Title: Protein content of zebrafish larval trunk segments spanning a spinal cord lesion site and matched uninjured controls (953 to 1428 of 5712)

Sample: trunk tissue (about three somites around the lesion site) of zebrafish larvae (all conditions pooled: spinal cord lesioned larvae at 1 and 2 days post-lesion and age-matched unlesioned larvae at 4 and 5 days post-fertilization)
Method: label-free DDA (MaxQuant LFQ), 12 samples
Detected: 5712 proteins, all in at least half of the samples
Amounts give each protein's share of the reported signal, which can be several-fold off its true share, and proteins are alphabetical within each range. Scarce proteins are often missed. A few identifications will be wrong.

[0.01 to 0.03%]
symbol	description
A0A0G2KMC2	Uncharacterized protein
A0A0R4IFL5	Proteasome 26S subunit, non-ATPase 2
A0A286Y9N0	Uncharacterized protein
A0A2R8Q837	Integrin beta
abcc1	ATP-binding cassette, sub-family C (CFTR/MRP), member 1
acadl	Acyl-CoA dehydrogenase long chain
acads	Acyl-CoA dehydrogenase short chain
ache	Acetylcholinesterase
aclya	ATP-citrate synthase
aco1	Aconitase 1, soluble
acsl3b	Acyl-CoA synthetase long chain family member 3b
actr1	Actin-related protein 1, centractin
actr2a	Actin-related protein 2-A
ada	Adenosine deaminase
adh8b	Alcohol dehydrogenase 8b
adka	Adenosine kinase a
adkb	Adenosine kinase b
agla	Amylo-alpha-1, 6-glucosidase, 4-alpha-glucanotransferase a
aglb	Amylo-alpha-1, 6-glucosidase, 4-alpha-glucanotransferase b
agr1	Ag1
agr2	Anterior gradient protein 2 homolog
ahcyl2	Adenosylhomocysteinase-like 2
aimp1	Aminoacyl tRNA synthetase complex-interacting multifunctional protein 1a
alad	Delta-aminolevulinic acid dehydratase
alcama	CD166 antigen homolog A
aldh18a1	Delta-1-pyrroline-5-carboxylate synthase
aldh1l2	10-formyltetrahydrofolate dehydrogenase
aldocb	Fructose-bisphosphate aldolase C-B
ampd3b	AMP deaminase
anxa13	Annexin
anxa1b	Annexin
anxa2b	Annexin
anxa6	Annexin
ap1b1	AP complex subunit beta
ap2a1	AP-2 complex subunit alpha
apobec2a	Apolipoprotein B mRNA-editing enzyme, catalytic polypeptide-like 2a
aprt	Adenine phosphoribosyltransferase
arhgap27l	Rho GTPase-activating protein 27,-like
arhgdig	Rho GDP dissociation inhibitor (GDI) gamma
arpc2	Arp2/3 complex 34 kDa subunit
arpc3	Actin-related protein 2/3 complex subunit 3
arpc4	Actin-related protein 2/3 complex subunit 4
arpc5a	Actin-related protein 2/3 complex subunit 5
arsh	Arylsulfatase H
ascc3	Activating signal cointegrator 1 complex subunit 3
atic	5-aminoimidazole-4-carboxamide ribonucleotide formyltransferase/IMP cyclohydrolase
atp1b1b	Sodium/potassium-transporting ATPase subunit beta
atp1b3b	Sodium/potassium-transporting ATPase subunit beta
atp6v0ca	V-type proton ATPase proteolipid subunit
atp6v1aa	ATPase H+-transporting V1 subunit Aa
atp6v1ba	Vacuolar proton pump subunit B
atp6v1c1b	V-type proton ATPase subunit C 1-B
bag1	BCL2-associated athanogene 1
baz1b	Tyrosine-protein kinase BAZ1B
bcat2	Branched-chain-amino-acid aminotransferase
bckdha	2-oxoisovalerate dehydrogenase subunit alpha
bckdk	Protein-serine/threonine kinase
bdh2	Dehydrogenase/reductase SDR family member 6
bin2a	Bridging integrator 2a
ca2	Carbonic anhydrase
CABZ01028296.1	U6 snRNA-associated Sm-like protein LSm3
cacna2d1a	Calcium channel, voltage-dependent, alpha 2/delta subunit 1a
cacnb1	Calcium channel, voltage-dependent, beta 1 subunit
cald1a	Caldesmon 1a
camk2g2	Calcium/calmodulin-dependent protein kinase (CaM kinase) II gamma 2
cand1	Cullin-associated and neddylation-dissociated 1
cap2	Adenylyl cyclase-associated protein
capgb	Capping protein (actin filament), gelsolin-like b
capn12	Calpain 12
capn2b	Calpain 2, (m/II) large subunit b
capn9	Calpain 9
capza1a	F-actin-capping protein subunit alpha
cbr1l	Carbonyl reductase 1-like
cd63	Tetraspanin
cd68	Si:ch211-212k18.7
cd99	CD99 molecule
cdc42	Cell division cycle 42
cdc42l	Cdc42l protein
cdv3	Protein CDV3 homolog
chchd3a	MICOS complex subunit
chmp4c	Charged multivesicular body protein 4c
cilp	Cartilage intermediate layer protein, nucleotide pyrophosphohydrolase
ckba	Creatine kinase, brain a
ckmt1	Ckmt1 protein
clic5b	Chloride intracellular channel protein
cltb	Clathrin light chain
cmn	Calymmin
col11a2	Collagen, type XI, alpha 2
col18a1	Collagen type XVIII alpha 1 chain a
col5a1	Procollagen, type V, alpha 1
col6a1	Collagen, type VI, alpha 1
col6a3	Collagen, type VI, alpha 3
col7a1	Collagen, type VII, alpha 1
copa	Coatomer subunit alpha
copb1	Coatomer subunit beta
cox5b2	Cytochrome c oxidase subunit 5B2
cpt2	Carnitine O-palmitoyltransferase 2, mitochondrial
cpvl	Carboxypeptidase vitellogenic-like
crip1	Cysteine-rich protein 1
csnk2a1	Casein kinase 2 alpha 1
ctcf	CCCTC-binding factor (zinc finger protein)
cth	Cystathionase (cystathionine gamma-lyase)
ctnna1	Catenin alpha-1
ctnnd1	Catenin (cadherin-associated protein), delta 1
ctsz	Cathepsin Z
cwc25	CWC25 spliceosome-associated protein homolog
cyb5a	Cyb5a protein
dap	Death-associated protein
dars	Aspartyl-tRNA synthetase
dbt	Dihydrolipoamide acetyltransferase component of pyruvate dehydrogenase complex
ddx5	DEAD (Asp-Glu-Ala-Asp) box helicase 5
dhrs7ca	Dehydrogenase/reductase SDR family member 7C-A
dhtkd1	2-oxoadipate dehydrogenase complex component E1
dkc1	H/ACA ribonucleoprotein complex subunit DKC1
dnaja2	DnaJ (Hsp40) homolog, subfamily A, member 2
dnaja2l	DnaJ heat shock protein family (Hsp40) member A2b
dnajc2	DnaJ homolog subfamily C member 2
dock7	Dedicator of cytokinesis 7
dpp3	Dipeptidyl peptidase 3
dpy30	Dpy-30 histone methyltransferase complex regulatory subunit
dpysl2b	Dihydropyrimidinase-like 2b
dsc2l	Desmocollin 2-like protein
dync1h1	Dynein, cytoplasmic 1, heavy chain 1
eci2	Enoyl-CoA delta isomerase 2
ehd1a	EH-domain-containing 1a
eif1b	Eukaryotic translation initiation factor 1B
eif2s1b	Eukaryotic translation initiation factor 2, subunit 1 alpha
eif3d	Eukaryotic translation initiation factor 3 subunit D
eif3ea	Eukaryotic translation initiation factor 3 subunit E-A
eif3f	Eukaryotic translation initiation factor 3, subunit F
eif3g	Eukaryotic translation initiation factor 3 subunit G
eif3ha	Eukaryotic translation initiation factor 3 subunit H-A
eif3i	Eukaryotic translation initiation factor 3 subunit I
eif3k	Eukaryotic translation initiation factor 3 subunit K
eif3l	Eukaryotic translation initiation factor 3 subunit L
eif4g1a	Eukaryotic translation initiation factor 4 gamma, 1a
eif5	Eukaryotic translation initiation factor 5
emd	Emerin (Emery-Dreifuss muscular dystrophy)
eml4	EMAP like 4
epn2	Epsin 2
erh	Enhancer of rudimentary homolog
esd	S-formylglutathione hydrolase
esyt1b	Extended synaptotagmin-like protein 1b
etf1b	Eukaryotic translation termination factor 1
ewsr1a	EWS RNA-binding protein 1a
ewsr1b	EWS RNA-binding protein 1b
ezra	Ezrin a
fam162b	Protein FAM162B
faua	40S ribosomal protein S30
fbp1a	Fructose-1,6-bisphosphatase 1a
fermt2	Fermitin family homolog 2
fgb	Fibrinogen beta chain
fip1l1	Pre-mRNA 3'-end-processing factor FIP1
fk82c03	Uncharacterized protein LOC559113
fkbp3	Peptidylprolyl isomerase
fkbp4	Peptidylprolyl isomerase
fkbp9	Peptidylprolyl isomerase
flncb	Filamin C, gamma b (actin-binding protein 280)
flot1a	Flotillin
FP085405.1	Heterogeneous nuclear ribonucleoprotein U-like 1 like
frem3	Fras1-related extracellular matrix 3
ftsj3	pre-rRNA processing protein FTSJ3
fundc2	Fun14 domain-containing 2
fxr1	RNA-binding protein FXR1
fxyd6l	FXYD domain-containing ion transport regulator
g3bp1	GTPase-activating protein (SH3 domain)-binding protein 1
gamt	Guanidinoacetate N-methyltransferase
ganab	Glucosidase, alpha
gap43	Gap43 protein
gar1	H/ACA ribonucleoprotein complex subunit 1
gars	Glycyl-tRNA synthetase
gatm	Glycine amidinotransferase, mitochondrial
gga1	Golgi-associated, gamma adaptin ear-containing, ARF-binding protein 1
ggps1	Geranylgeranyl diphosphate synthase 1
gigyf2	GRB10-interacting GYF protein 2
glrx3	Glutaredoxin 3
glud1a	Glutamate dehydrogenase 1a
gm2a	GM2 ganglioside activator
gmfb	Glia maturation factor
gmpr	GMP reductase
gna13a	G-protein alpha 13a
gnao1a	Guanine nucleotide-binding protein (G protein), alpha-activating activity polypeptide O, a
gpx4b	Glutathione peroxidase
gsna	Gelsolin a
gstal	Glutathione S-transferase, alpha tandem duplicate 1
gstt1b	Glutathione S-transferase theta 1b
h2afy2	Core histone macro-H2A
hadhaa	Hadha protein
hcls1	Hematopoietic cell-specific Lyn substrate 1
hdac1	Histone deacetylase 1
hdlbpa	High density lipoprotein-binding protein a
hells	Helicase, lymphoid-specific
hmga2	High mobility group AT-hook 2
hmgb1a	High mobility group box 1a
hmgb3a	High mobility group box 3a
hmgn1b	Non-histone chromosomal protein HMG-like
hnrnpd	Heterogeneous nuclear ribonucleoprotein D
hnrnph1l	Heterogeneous nuclear ribonucleoprotein H1,-like
hnrnpm	Heterogeneous nuclear ribonucleoprotein M
homer2	Homer scaffold protein 2
hpdb	4-hydroxyphenylpyruvate dioxygenase
hspa4a	Heat shock protein 4, like
hspa4b	Heat shock protein 4
hyou1	Hypoxia up-regulated protein 1
idh1	Isocitrate dehydrogenase
ilf2	Interleukin enhancer-binding factor 2 homolog
im:7038378	Zgc:100868
impdh1b/impdh1a	Inosine-5'-monophosphate dehydrogenase 1b
inab	Internexin neuronal intermediate filament protein, alpha b
itgb1b.1	Integrin beta
itgb4	Integrin beta
kars	Lysine--tRNA ligase
katnal2	Katanin p60 subunit A-like 2
kdm2aa	Lysine (K)-specific demethylase 2Aa
kera	Keratocan
khdrbs1b	KH domain-containing, RNA-binding, signal transduction-associated 1b
kpna3	Importin subunit alpha
kpnb3	Karyopherin (importin) beta 3
lamb1a	Laminin, beta 1a
lamb2	Laminin, beta 2 (laminin S)
larsa	Leucyl-tRNA synthetase a
larsb	Leucyl-tRNA synthetase b
lemd1	LEM domain-containing protein 1
lgals2a	Galectin
lin7c	Protein lin-7 homolog
LOC100535398	
LOC100535765	NADH:ubiquinone oxidoreductase subunit B1
LOC100536948	Cyclin G-associated kinase
LOC556989	Uncharacterized protein
lrp2b	Low density lipoprotein receptor-related protein 2b
lyrm5a	LYR motif-containing protein 5A
magoh	Protein mago nashi homolog
map4k4	Mitogen-activated protein kinase kinase kinase kinase 4
mat2aa	S-adenosylmethionine synthase
matr3l1.1	Matrin 3-like 1.1
mccc2	Methylcrotonoyl-CoA carboxylase 2 (beta)
mcu	Calcium uniporter protein, mitochondrial
med14	Mediator of RNA polymerase II transcription subunit 14
micos13	MICOS complex subunit MIC13
mpc1	Mitochondrial pyruvate carrier
mrps11	Mitochondrial ribosomal protein S11
mrps27	Mitochondrial ribosomal protein S27
mtch2	Mitochondrial carrier homolog 2
mut	Methylmalonyl CoA mutase
mycbp2	E3 ubiquitin-protein ligase MYCBP2
mydgf	Myeloid-derived growth factor
myh11b	Myosin, heavy chain 11b, smooth muscle
myh7ba	Myosin, heavy chain 7B, cardiac muscle, beta a
myo18ab	Myosin XVIIIAb
myoz1a	Myozenin 1a
myoz2a	Myozenin 2
myoz2b	Myozenin 2b
naa50	N-alpha-acetyltransferase 50
nae1	NEDD8-activating enzyme E1 regulatory subunit
nansa	N-acetylneuraminic acid synthase a
naxe	NAD(P)H-hydrate epimerase
nccrp1	F-box only protein 50
ncln	BOS complex subunit ncln
ndufa3	NADH:ubiquinone oxidoreductase subunit A3
ndufa4	Cytochrome c oxidase subunit NDUFA4
ndufa6	NADH dehydrogenase [ubiquinone] 1 alpha subcomplex subunit 6
ndufa7	NADH:ubiquinone oxidoreductase subunit A7
ndufb5	NADH dehydrogenase (Ubiquinone) 1 beta subcomplex 5
ndufs5	NADH dehydrogenase (Ubiquinone) Fe-S protein 5
ndufs6	NADH dehydrogenase [ubiquinone] iron-sulfur protein 6, mitochondrial
ndufs7	NADH:ubiquinone oxidoreductase core subunit S7
ndufs8a	NADH dehydrogenase (Ubiquinone) Fe-S protein 8, (NADH-coenzyme Q reductase)
ndufv1	NADH dehydrogenase [ubiquinone] flavoprotein 1, mitochondrial
nefmb	Neurofilament, medium polypeptide
nexn	Nexilin (F actin-binding protein)
nid1a	Nidogen 1a
nid2a	Nidogen 2a (osteonidogen)
nono	Non-POU domain-containing, octamer-binding
nova1	NOVA alternative-splicing regulator 1
nrp2a	Neuropilin
nsfl1c	NSFL1 (p97) cofactor (p47)
nucb1	Nucleobindin 1
nucb2a	Nucleobindin 2a
nudt21	Cleavage and polyadenylation specificity factor subunit 5
nup153	Nucleoporin 153
nup155	Nucleoporin 155
nutf2	Novel protein similar to vertebrate nuclear transport factor 2 (NUTF2)
osbp	Oxysterol-binding protein
oxct1a	Succinyl-CoA:3-ketoacid-coenzyme A transferase
p3h1	Prolyl 3-hydroxylase 1
pabpc4	Polyadenylate-binding protein
padi2	Peptidyl arginine deiminase, type II
parvaa	Actopaxin
pbxip1a	Pre-B-cell leukemia homeobox-interacting protein 1a
pcbp2	Poly(rC)-binding protein 2
pccb	Propionyl-CoA carboxylase subunit beta
pcna	Proliferating cell nuclear antigen
pdcl3	Phosducin-like protein 3
pdia5	Protein disulfide isomerase family A, member 5
pdlim5a	PDZ and LIM domain 5a
pfdn2	Prefoldin subunit 2
pfdn4	Prefoldin subunit 4
pfdn5	Pfdn5 protein
pfn2	Profilin
pgam1a	Phosphoglycerate mutase
pgam1b	Phosphoglycerate mutase
phf2	Lysine-specific demethylase phf2
pkma	Pyruvate kinase
plcd4b	Phosphoinositide phospholipase C
plgrkt	Plasminogen receptor, C-terminal lysine transmembrane protein
pof1b	POF1B actin-binding protein
polr2d	Polr2d protein
polr2j	Polr2j protein
ppid	Peptidylprolyl isomerase D
ppifb	Peptidyl-prolyl cis-trans isomerase
ppil3	Peptidyl-prolyl cis-trans isomerase
ppp2cb	Serine/threonine-protein phosphatase
prdx5	Peroxiredoxin
prep	Prolyl endopeptidase
prkcsh	Protein kinase C substrate 80K-H
prmt1	Protein arginine methyltransferase 1
psat1	Phosphoserine aminotransferase
psma3	Proteasome subunit alpha type
psma4	Proteasome subunit alpha type
psmb3	Proteasome subunit beta
psmb4	Proteasome subunit beta
psmb6	Proteasome subunit beta
psmc2	Proteasome (Prosome, macropain) 26S subunit, ATPase 2
psmc5	Proteasome (Prosome, macropain) 26S subunit, ATPase, 5
psmd12	Proteasome (Prosome, macropain) 26S subunit, non-ATPase, 12
psmd13	Proteasome (Prosome, macropain) 26S subunit, non-ATPase, 13
psmd2	Proteasome 26S subunit, non-ATPase 2
psme2	Proteasome activator subunit 2
ptbp1a	Polypyrimidine tract-binding protein 1a
ptgr1	Prostaglandin reductase 1
ptrfa	Caveolae-associated protein 1a
ptrh1	Peptidyl-tRNA hydrolase 1 homolog
pts	6-pyruvoyltetrahydropterin synthase
purba	Purine-rich element-binding protein Ba
pvalb7	Parvalbumin-7
pycard	Apoptosis-associated speck-like protein containing a CARD
pygb	Alpha-1,4 glucan phosphorylase
rab10	RAB10, member RAS oncogene family
rab1a	RAB1A, member RAS oncogene family
rab1ba	ZRAB1B, member RAS oncogene family a
rab5ab	RAB5A, member RAS oncogene family like
rab7	RAB7, member RAS oncogene family
rac1b	Rac family small GTPase 1b
rbbp4	Histone-binding protein RBBP4
rbm8a	RNA-binding protein 8A
rbp4	Retinol binding protein
rhbg	Ammonium transporter Rh type B
rimoc1	RAB7A-interacting MON1-CCZ1 complex subunit 1
rnpep	Arginyl aminopeptidase (Aminopeptidase B)
rpe	Ribulose-phosphate 3-epimerase
rpia	Ribose 5-phosphate isomerase A (ribose 5-phosphate epimerase)
rrbp1b	Ribosome-binding protein 1b
rrm1	Ribonucleoside-diphosphate reductase large subunit
rtcb	RNA-splicing ligase RtcB homolog
ryk	Receptor-like tyrosine kinase
s100a1	Protein S100
s100a10a	Protein S100
s100t	S100 calcium-binding protein T
s100v2	S100 calcium-binding protein V2
samm50a	Sorting and assembly machinery component 50 homolog A
samm50b	Sorting and assembly machinery component 50 homolog B
sars1	Serine--tRNA ligase, cytoplasmic
scel	Sciellin
scinlb	Scinderin-like b
sdprb	Caveolae-associated protein 2b
serpinb1l4	Serpin peptidase inhibitor, clade B (ovalbumin), member 14
serpinh1b	Serpin peptidase inhibitor, clade H (heat shock protein 47), member 1b
sfxn3	Sidoreflexin
sgcb	Sarcoglycan, beta (Dystrophin-associated glycoprotein)
sgta	Small glutamine-rich tetratricopeptide repeat (TPR)-containing, alpha
shmt2	Mitochondrial serine hydroxymethyltransferase
si:ch211-105c13.3	Si:ch211-105c13.3
si:ch211-125o16.4	Uncharacterized protein
si:ch211-195m20.1	Striated muscle-enriched protein kinase b
si:ch211-212c13.8	Si:ch211-212c13.8
si:ch211-233m11.2	
si:ch211-264f5.6	Carcinoembryonic antigen-related cell adhesion molecule 5
si:ch211-266g18.10	
si:ch73-244f7.4	Tripeptidyl peptidase 2
si:ch73-64e16.2	Immunoglobulin superfamily, member 10
si:dkey-102c8.3	Si:dkey-102c8.3
si:dkey-156n14.5	Si:dkey-156n14.5
si:dkey-16p6.1	Si:dkey-16p6.1
si:dkey-222n6.2	Si:dkey-222n6.2
si:dkey-245p14.7	Ecm29 proteasome adaptor and scaffold
skp1	S-phase kinase-associated protein 1
slc25a1b	Tricarboxylate transport protein B, mitochondrial
slc35a4	Probable UDP-sugar transporter protein SLC35A4
slc3a2a	Solute carrier family 3 member 2a
slc3a2b	Solute carrier family 3 member 2b
smc3	Structural maintenance of chromosomes protein
smurf2	E3 ubiquitin-protein ligase SMURF2
snap23.1	Synaptosomal-associated protein
snrpa1	Small nuclear ribonucleoprotein polypeptide A
snrpb	Small nuclear ribonucleoprotein-associated protein
snrpd3	Small nuclear ribonucleoprotein Sm D3
snx1a	Sorting nexin 1a
spcs2	Signal peptidase complex subunit 2
spcs3	Signal peptidase complex subunit 3
sptbn2	Spectrin beta chain
sri	Sorcin
srm	Spermidine synthase
srsf11	Serine and arginine-rich-splicing factor 11
srsf1a	Serine/arginine-rich splicing factor 1A
srsf2a	Serine and arginine-rich-splicing factor 2a
ssrp1a	FACT complex subunit SSRP1
st13	ST13 Hsp70-interacting protein
st14	Suppressor of tumorigenicity 14 protein homolog
st14a	Suppressor of tumorigenicity 14 protein homolog
stam2	Signal transducing adaptor molecule (SH3 domain and ITAM motif) 2
stx12	Syntaxin 12
stx1b	Syntaxin 1B
stxbp3	Syntaxin-binding protein 3
sub1b	SUB1 homolog (S. cerevisiae)
suclg2	Succinate--CoA ligase
sult1st1	Cytosolic sulfotransferase 1
sult2st1	Sulfotransferase
synpo2b	Synaptopodin 2b
tagln	Transgelin
tardbpl	TAR DNA-binding protein,-like
tceb1b	Elongin C paralog b
tdh	L-threonine dehydrogenase
tgm2a	Transglutaminase 2, C polypeptide A
thop1	Thimet oligopeptidase 1
tial1	TIA1 cytotoxic granule-associated RNA-binding protein-like 1
timm10	Mitochondrial import inner membrane translocase subunit Tim10
timm13	Mitochondrial import inner membrane translocase subunit Tim13
timm8b	Mitochondrial import inner membrane translocase subunit
tmem263	Transmembrane protein 263
tmod2	Tropomodulin 2
tmpoa	Thymopoietin a
tmsb4x	Thymosin beta
top1l	DNA topoisomerase I
tpd52	Si:ch211-203l9.2
tpm1	Tpm1 protein
trap1	TNF receptor-associated protein 1
trmt2a	tRNA methyltransferase 2 homolog A
tubb5	Tubulin beta chain
txndc12	Thioredoxin domain-containing 12 (endoplasmic reticulum)
txndc17	Thioredoxin domain-containing protein 17
txnl1	Thioredoxin-like 1
tyr	Tyrosinase
u2af2b	U2 snRNP auxiliary factor large subunit
ube2d3	Ubiquitin-conjugating enzyme E2D 3
ube2h	Ube2h protein
ube2l3a	Ubiquitin-conjugating enzyme E2L 3
ube2v2	Ubiquitin-conjugating enzyme E2 variant 2
ubr4	UBR-type domain-containing protein
uchl3	Ubiquitin carboxyl-terminal hydrolase
ufm1	Ubiquitin-fold modifier 1
ugt1ab	UDP glucuronosyltransferase 1 family, polypeptide A7
usp24	Ubiquitin-specific peptidase 24
usp5	Ubiquitin carboxyl-terminal hydrolase
utp20	UTP20 small subunit processome component
vim	Vimentin
vtg5	Vitellogenin 5
wnk1b	WNK lysine deficient protein kinase 1b
wu:fb18f06	Wu:fb18f06
wu:fc41f10	Wu:fc21g02
wu:fd55e12	D-arabinitol 2-dehydrogenase [ribulose-forming]
xrcc1	X-ray repair-complementing defective repair in Chinese hamster cells 1
yars1	Tyrosine--tRNA ligase, cytoplasmic
ykt6	Synaptobrevin homolog YKT6
ywhag2	3-monooxygenase/tryptophan 5-monooxygenase activation protein, gamma polypeptide 2
zgc:101000	Deoxyribonuclease 1-like 4, tandem duplicate 1
zgc:101744	Receptor expression-enhancing protein
zgc:110339	
zgc:153284	Uncharacterized protein LOC751696 isoform 2
zgc:154046	Carnitine O-acetyltransferase
zgc:174637	Paraoxonase 3, tandem duplicate 2
zgc:56493	Thioredoxin
zgc:65894	Tubulin beta chain
zgc:77082	4-hydroxy-2-oxoglutarate aldolase, mitochondrial
zgc:77262	RNA-binding protein 14
zgc:92066	Ferritin
znf185	Zinc finger protein 185 with LIM domain